VIT_06s0004g01310, Enoyl-[acyl-carrier-protein] reductase [NADH], chloroplastic in Vitis vinifera

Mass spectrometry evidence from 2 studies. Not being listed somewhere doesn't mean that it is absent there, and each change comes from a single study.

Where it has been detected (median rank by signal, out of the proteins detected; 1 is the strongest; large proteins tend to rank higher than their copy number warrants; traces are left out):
young leaf (Vitis vinifera with Grapevine red blotch virus) | no. 230 of 2400 (1 study)
young leaf | no. 240 of 2400 (1 study)
leaf (Vitis vinifera with Grapevine red blotch virus) | no. 270 of 3000 (1 study)
leaf | no. 280 of 2900 (1 study)
leaf petiole (Vitis vinifera with Grapevine red blotch virus) | no. 970 of 4000 (1 study)
leaf petiole | no. 990 of 3900 (1 study)
berry mesocarp | no. 920 of 1400 (1 study)

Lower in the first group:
veraison vs pre-veraison [berry mesocarp of Niagara Rosada grapevine]: 3.1× (n=3)
post-veraison vs pre-veraison [berry mesocarp of Niagara Rosada grapevine]: 2.1× (n=3)